rsm18 Small ribosomal subunit protein bS18m, Neurospora crassa [Q1K8E0]

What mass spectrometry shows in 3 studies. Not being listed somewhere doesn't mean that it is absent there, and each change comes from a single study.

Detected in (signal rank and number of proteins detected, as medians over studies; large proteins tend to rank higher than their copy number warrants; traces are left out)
cultured cells — no. 1200 of 3200 (2 studies, 1100 to 1300)
mycelium — no. 2200 of 3600 (1 study)
conidia — no. 2400 of 3600 (1 study)